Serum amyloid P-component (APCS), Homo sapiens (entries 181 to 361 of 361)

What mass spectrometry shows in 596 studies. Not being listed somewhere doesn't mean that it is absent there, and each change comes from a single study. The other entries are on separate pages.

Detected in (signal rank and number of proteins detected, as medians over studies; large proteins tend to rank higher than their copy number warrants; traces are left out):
soleus muscle; rank 1500 of 4700 (2 studies, 1100 to 1900)
metastatic tumor; rank 1000 of 2100 (1 study)
ileum; rank 1300 of 3500 (1 study)
macrophages; rank 1400 of 3900 (1 study)
CD34+ bone marrow cells; rank 1500 of 4100 (1 study)
blood neutrophils; rank 1300 of 3100 (3 studies, 910 to 3400)
duodenum; rank 820 of 1200 (1 study)
skeletal muscle; rank 1200 of 2300 (14 studies, middle half 750 to 1500)
kidney cortex; rank 1700 of 4600 (2 studies, 1300 to 2000)
oral squamous cell carcinoma tissue; rank 1000 of 1700 (1 study)
brain; rank 1900 of 5700 (2 studies, 1400 to 2400)
pancreas; rank 1300 of 2600 (7 studies, 42 to 3600)
colorectal adenoma; rank 1900 of 5200 (2 studies, 1400 to 2400)
gingiva; rank 1000 of 1400 (1 study)
exocrine pancreas; rank 2200 of 6700 (1 study)
pleura; rank 2100 of 5500 (1 study)
pelvis bone marrow; rank 2100 of 5500 (1 study)
olfactory bulb; rank 1600 of 3300 (1 study)
Burkitt lymphoma tumor; rank 2000 of 4900 (1 study)
platelets; rank 1200 of 1800 (2 studies, 1100 to 1400)
medulloblastoma; rank 2600 of 8200 (1 study)
pancreatic islets; rank 2000 of 4700 (3 studies, 1000 to 3800)
medulloblastoma tumor; rank 2600 of 8300 (1 study)
brainstem; rank 1800 of 4000 (1 study)
peripheral blood mononuclear cells; rank 2600 of 6600 (1 study)
kidney tubulointerstitium; rank 2600 of 6800 (1 study)
neutrophils; rank 2000 of 3900 (2 studies)
hippocampus; rank 2300 of 4200 (1 study)
induced regulatory T cells; rank 2100 of 3500 (1 study)
high-grade glioma; rank 2500 of 4600 (1 study)
cerebellum; rank 2300 of 3700 (1 study)
glioblastoma tumor; rank 2100 of 3100 (1 study)
valve interstitial cells; rank 3500 of 7600 (1 study)
prefrontal cortex; rank 3100 of 5100 (2 studies, 1000 to 5100)
substantia nigra; rank 3200 of 5200 (1 study)
colon organoids; rank 4100 of 6800 (1 study)
cerebral cortex; rank 3900 of 6100 (2 studies, 3700 to 4100)

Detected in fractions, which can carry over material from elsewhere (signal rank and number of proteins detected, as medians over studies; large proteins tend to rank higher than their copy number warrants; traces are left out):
lung, insoluble fraction; rank 3 of 1400 (1 study)
lung, extracellular vesicles; rank 5 of 1800 (1 study)
skin, amyloid fibril extract; rank 7 of 1900 (1 study)
musculoskeletal amyloidoma, Congo red-positive regions; rank 6 of 260 (1 study)
aorta, anion exchange late peak; rank 26 of 1200 (1 study)
aorta, anion exchange early peak; rank 32 of 1200 (1 study)
palmar fascia, decellularized extracellular matrix; rank 20 of 430 (1 study)
aorta, whole extract; rank 36 of 1200 (1 study)
blood serum, pH 7 detergent phase fraction; rank 15 of 170 (1 study)
lung scaffold, decellularized extracellular matrix; rank 25 of 480 (1 study)
atherosclerotic plaque, culture medium; rank 25 of 470 (1 study)
aorta, heparin cation exchange peak; rank 50 of 1900 (1 study)
lung, soluble fraction; rank 62 of 2300 (1 study)
blood plasma, depleted of abundant proteins (Homo sapiens with Salmonella enterica); rank 26 of 350 (1 study)
kidney machine perfusate, depleted of abundant proteins; rank 36 of 600 (1 study)
aortic valve, extracellular vesicles; rank 53 of 900 (1 study)
blood plasma, depleted of abundant proteins; rank 43 of 550 (35 studies, middle half 27 to 61)
blood serum, pH 3 detergent phase fraction; rank 23 of 140 (1 study)
blood serum, extracellular vesicles (Homo sapiens with Mycobacterium tuberculosis); rank 40 of 390 (1 study)
anterior tibialis tendon, interfascicular matrix; rank 22 of 110 (1 study)
carotid atherosclerotic plaque, extracellular vesicles; rank 68 of 980 (2 studies, 46 to 90)
glomerulus, extracellular matrix-enriched fraction; rank 74 of 1100 (1 study)
blood serum, depleted of abundant proteins; rank 50 of 440 (18 studies, middle half 42 to 72)
anterior tibialis tendon, fascicles; rank 22 of 78 (1 study)
lung, extracellular matrix; rank 47 of 320 (1 study)
aortic valve, core matrisome extract; rank 72 of 740 (1 study)
ascites, depleted of abundant proteins; rank 58 of 420 (1 study)
kidney tubulointerstitium, extracellular matrix-enriched fraction; rank 120 of 1500 (1 study)
left ventricle, extracellular matrix; rank 46 of 190 (1 study)
mesenchymal stromal cells, extracellular vesicles; rank 160 of 2200 (1 study)
ovary, extracellular matrix-enriched fraction; rank 52 of 220 (1 study)
blood plasma, extracellular vesicles; rank 110 of 780 (12 studies, middle half 77 to 150)
pericardial fluid, depleted of abundant proteins; rank 78 of 380 (1 study)
blood serum, extracellular vesicles; rank 100 of 580 (2 studies, 45 to 160)
blood, depleted of abundant proteins; rank 110 of 710 (1 study)
dental calculus, insoluble fraction (microbial community with Homo sapiens); rank 74 of 290 (1 study)
blood plasma, extracellular vesicles (Homo sapiens with Leishmania infantum); rank 77 of 300 (1 study)
dermis, salt-extractable matrix; rank 110 of 640 (1 study)
CD4+ T cells, cell surface; rank 93 of 420 (1 study)
ascites, extracellular vesicles; rank 190 of 1600 (2 studies, 67 to 320)
urine, extracellular vesicles; rank 230 of 2200 (4 studies, 200 to 380)
ascites, soluble fraction; rank 110 of 380 (1 study)
synovial fluid, depleted of abundant proteins; rank 100 of 350 (1 study)
blood plasma, perchloric acid-soluble fraction; rank 140 of 660 (1 study)
cerebrospinal fluid, bead-enriched fraction; rank 170 of 880 (1 study)
articular cartilage explants, culture medium; rank 130 of 460 (1 study)
appendix, lysosome-enriched fraction; rank 290 of 2100 (1 study)
platelets, secretome; rank 300 of 1900 (1 study)
hemodialysis filter membrane eluate, eluate; rank 230 of 1000 (1 study)
circulating angiogenic cells, culture medium; rank 240 of 1100 (1 study)
amniotic fluid, extracellular vesicles; rank 430 of 3400 (2 studies, 390 to 470)
bronchoalveolar lavage fluid, depleted of abundant proteins; rank 260 of 1200 (2 studies, 210 to 310)
liver, RIPA-soluble fraction; rank 370 of 2200 (1 study)
skin, soluble ECM extract; rank 210 of 700 (1 study)
frontal cortex, sarkosyl-insoluble fraction; rank 370 of 2100 (1 study)
liver, microsomes; rank 500 of 3800 (1 study)
cingulate gyrus, sarkosyl-insoluble fraction; rank 300 of 1100 (1 study)
saliva, extracellular vesicles; rank 300 of 1100 (1 study)
cerebrospinal fluid, extracellular vesicles; rank 340 of 1300 (1 study)
liver, RIPA-insoluble fraction; rank 390 of 1600 (1 study)
PLB-985 cells, extracellular vesicles (Homo sapiens with Aspergillus fumigatus); rank 400 of 1500 (1 study)
breast adipose tissue, extracellular vesicles; rank 540 of 2300 (1 study)
liver, low-speed pellet; rank 720 of 3600 (1 study)
angular gyrus, sarkosyl-insoluble fraction; rank 770 of 4000 (1 study)
A549 cells, late endosomes (Homo sapiens with Influenza A virus); rank 1500 of 7200 (1 study)

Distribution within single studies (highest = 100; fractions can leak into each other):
hepatocytes 100, Kupffer cells 21
articular cartilage superficial zone 100, articular cartilage middle zone 29
white adipose tissue 100, stromal vascular fraction 58, adipocytes 5
fractions of blood plasma: depleted of abundant proteins 100, whole 33, extracellular vesicles 25
gastric tumor stroma 100, gastric tumor tissue immune cells 29, gastric tumor tissue 3

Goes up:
term vs second trimester gestation — extracellular vesicles isolated from human amniotic fluid — 1.9-fold (n=6)
Alzheimer's disease vs age-matched controls — angular gyrus of human brain, sarkosyl-insoluble fraction — 1.9-fold (n=44)
rare dermatological genetic disease patients vs control patients — blood plasma from adult human patients with a rare dermatological genetic disease vs blood plasma from adult human control patients — 1.8-fold (n=5)
1 month after liposomal amphotericin B treatment vs active disease before treatment — plasma-derived extracellular vesicles from patients with visceral leishmaniasis — 3.2-fold (n=3, technical repeats)
3 months after liposomal amphotericin B treatment vs active disease before treatment — plasma-derived extracellular vesicles from patients with visceral leishmaniasis — 3.4-fold (n=3, technical repeats)
260 weeks of antiviral treatment vs baseline — serum of patients with chronic hepatitis B — 1.5-fold (n=38)
c9+FTLD-TDP vs healthy control — brain tissue from human donors — 3-fold (n=10)
Alzheimer's disease vs control — sarkosyl-insoluble protein fraction from postmortem human brain — 9.7-fold (n=10)
subarachnoid hemorrhage vs control — cerebrospinal fluid from human patients — 3.8-fold (n=4)
colorectal cancer vs adenoma — colorectal carcinoma tissue vs colorectal adenoma tissue — 2.2-fold (n=30)
Barrett's esophagus vs normal esophagus — esophageal biopsies from humans — 4.5-fold (n=5)
Alzheimer's disease (Braak 4-6) vs non-demented controls (Braak 0-3) — frontal cortex tissue homogenates from human donors — 2-fold (n=30)
cerebral amyloid angiopathy vs non-demented controls (Braak 0-3) — frontal cortex tissue homogenates from human donors — 3.6-fold (n=5)
ATTR amyloidosis vs AL amyloidosis — formalin-fixed paraffin-embedded endomyocardial biopsies from human heart — 2.4-fold (n=28)
Ngn2-induced neurons (18 days) vs hiPSCs — human hiPSC-derived Ngn2-induced neurons vs human hiPSCs — 81-fold (n=2)
imatinib-resistant ImR vs parental K562, both drug-free — human K562 chronic myeloid leukemia cells and their imatinib-resistant derivative ImR — 2-fold (n=4)
diabetic kidney disease vs non-diseased kidney — formalin-fixed paraffin-embedded kidney explant tissue from humans — 2.3-fold (n=5)
pancreatic ductal adenocarcinoma vs normal — formalin-fixed paraffin-embedded pancreas tissue from people — 2.6-fold (n=9)
early-onset Alzheimer's disease vs age-matched cognitively unimpaired younger controls — post-mortem middle temporal lobe grey matter from human donors — 3.4-fold (n=11)
late-onset Alzheimer's disease vs age-matched cognitively unimpaired older controls — post-mortem middle temporal lobe grey matter from human donors — 2.2-fold (n=31)
CKD stage 5 vs healthy controls — urine of adult people — quantified only in CKD stage 5 (n=6)
CKD stage 5 vs CKD stage 1 — urine of adult people — 38-fold (n=9)
pulmonary tuberculosis vs lung cancer — urine of adult people — 2-fold (n=15)
recipients 4 weeks after transplantation vs donors before transplantation — urine of people in living kidney transplantation — 2.7-fold (n=23)
reconditioning with whole blood vs decellularized — tissue-engineered human veins — 4.5-fold (n=15)
proliferative diabetic retinopathy vs idiopathic epiretinal membrane — vitreous humor of patients undergoing vitrectomy, depleted of abundant proteins — 4.4-fold (n=4)
proliferative diabetic retinopathy vs age-related macular degeneration — vitreous humor of patients undergoing vitrectomy, depleted of abundant proteins — 3.4-fold (n=3)

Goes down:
adrenocortical tumour vs normal adrenal tissue — adrenal gland tissue from children — 3.6-fold (n=32)
MIS-C fully recovered vs MIS-C acute stage — blood plasma of children — 1.6-fold (n=8)
7 days storage vs immediate processing, citrate tube — large extracellular vesicles isolated from blood plasma of healthy adults — 11-fold (n=3)
end of surgery vs before surgery — serum of patients undergoing elective major surgery — 1.9-fold (n=20)
triple-negative breast tumor vs matched adjacent non-tumor tissue — surgically resected breast tissue from patients with triple-negative breast cancer — 3.2-fold (n=9)
complicated lesion vs atheromatous plaque — human carotid artery tissue — 2.8-fold (n=5)
failed fistula with neointimal hyperplasia vs initial fistula surgery — anastomotic cephalic vein tissue of end-stage renal disease patients on hemodialysis — 2.3-fold (n=5)
colorectal cancer tumor vs adjacent normal tissue — colon tissue from colorectal cancer patients — 4.5-fold (n=45)
colorectal adenocarcinoma vs matched benign colonic mucosa — colorectal adenocarcinoma tissue of colorectal cancer patients vs colonic mucosa of colorectal cancer patients — 1.7-fold (n=15)
1000 nM PTN vs untreated — human iPSC-derived microglia-like cells — 2-fold (n=4)
hepatocellular carcinoma tumor vs adjacent non-tumor tissue — liver tissue from patients with hepatocellular carcinoma — 3.1-fold (n=124)
hepatocellular carcinoma tumor vs adjacent non-tumorous liver — immune cell-depleted cell pellets (tumor, hepatocyte and stromal cells) from liver tissue of patients with hepatocellular carcinoma — 1.8-fold (n=29)
severe alcohol-related hepatitis vs alcohol-related cirrhosis — RIPA-soluble protein fraction of human liver tissue — 2.2-fold (n=12)
severe alcohol-related hepatitis vs alcohol-related cirrhosis — RIPA-insoluble protein fraction of human liver tissue — 3.2-fold (n=11)
large cell carcinoma vs adenocarcinoma — early-stage non-small cell lung cancer tumours — 1.8-fold (n=22)
large cell neuroendocrine carcinoma vs adenocarcinoma — early-stage non-small cell lung cancer tumours — 1.7-fold (n=10)
squamous cell carcinoma vs adenocarcinoma — primary non-small cell lung tumours from patients — 2.2-fold (n=24)
HFrEF without right ventricular dysfunction vs non-failing donor hearts — right ventricular myocardium of human hearts — 1.8-fold (n=10)
2 days after wounding vs 1 day after wounding — full-thickness skin biopsies from leg wounds of healthy older adults — 1.7-fold (n=14)
7 days after wounding vs 1 day after wounding — full-thickness skin biopsies from leg wounds of healthy older adults — 2.2-fold (n=14)
periprosthetic joint infection vs non-infectious arthroplasty failure — sonicate fluid from arthroplasty components removed at revision surgery from people — 1.5-fold (n=24)
primary ciliary dyskinesia vs cystic fibrosis before therapy — sputum of adults and adolescents — 1.9-fold (n=29)
ELX/TEZ/IVA treatment vs baseline before treatment — sputum of people with cystic fibrosis — 2.2-fold (n=23)
fibroid vs myometrium — uterine fibroid tissue from women undergoing surgery vs uterine myometrium tissue from women undergoing surgery for uterine fibroids — 1.8-fold (n=39)

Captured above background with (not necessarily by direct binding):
UV photo-crosslinked vs non-crosslinked — human serum proteins bound to AmBisome liposomes — 8.9-fold (n=6, technical repeats)
guanidine-extracted ECM-enriched fraction vs tissue lysis buffer soluble fraction — engineered vascular tissues (fibrin-based 3D hydrogels) from primary human aortic smooth muscle cells, deglycosylated — 5.7-fold (n=7)
probe-labelled vs no-probe control, in tumor tissue — lung tumor tissue of non-small cell lung cancer patients — 2.2-fold (n=10)

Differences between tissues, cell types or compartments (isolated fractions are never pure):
adipocyte-fraction EVs vs stromal vascular fraction EVs — Homo sapiens extracellular vesicles — 2.2-fold lower (n=11)
primary adipocytes vs stromal vascular fraction — Homo sapiens — 11-fold lower (n=7)
anion exchange late peak vs protein extract — guanidine-HCl extracts of thoracic aortic aneurysm tissue from patients — 1.7-fold higher (n=4)
EV-rich SEC fraction vs bulk protein SEC fraction — Homo sapiens ascites — 5.5-fold lower (n=12)
density fraction 7 (mitochondria-enriched EVs) vs fraction 4 (endo-lysosomal-enriched EVs) — extracellular vesicles isolated by density gradient from postmortem brain tissue of individuals with Alzheimer's disease — 1.6-fold higher (n=8)
density fraction 8 vs fraction 1 — extracellular vesicles isolated by density gradient from postmortem brain tissue of individuals with Alzheimer's disease — 2.8-fold higher (n=5)
extracellular vesicles vs input CSF — Homo sapiens cerebrospinal fluid — 3.9-fold higher (n=2, technical repeats)
cerebrospinal fluid vs blood plasma, medulloblastoma patients — Homo sapiens extracellular vesicles — 4.5-fold lower (n=3)
dermal interstitial fluid vs blood plasma — Homo sapiens — 4-fold lower (n=5)
fibroblastic foci vs IPF alveoli — laser-capture microdissected formalin-fixed lung tissue from humans — 2.1-fold higher (n=12)
tumor cell regions vs cancer-associated fibroblast regions — Homo sapiens — 36-fold lower (n=3)
hepatic stellate cells vs hepatocytes — Homo sapiens — quantified only in Hepatocytes (n=3)
liver sinusoidal endothelial cells vs hepatocytes — Homo sapiens — quantified only in Hepatocytes (n=3)
blood vessels vs alveoli — laser-microdissected formalin-fixed paraffin-embedded lung sections from people with idiopathic pulmonary fibrosis — 7.5-fold higher (n=3)
islets vs exocrine tissue, non-pregnant — Homo sapiens — 1.9-fold lower (n=6)
stroma vs tumor epithelium — Homo sapiens — 7.8-fold higher (n=15)
tumor cell compartment vs stroma compartment, primary tumor — Homo sapiens — 7-fold lower (n=12)
subacromial bursa vs supraspinatus tendon — Homo sapiens — 2.3-fold lower (n=7)
visceral vs subcutaneous adipose tissue — Homo sapiens — 2.6-fold higher (n=32)

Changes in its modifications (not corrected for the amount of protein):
K162 ubiquitylation (GlyGly on lysine) (P02743): atrial fibrillation vs sinus rhythm — left atrial appendage tissue of patients undergoing cardiac valve surgery — 2.3-fold lower (n=3)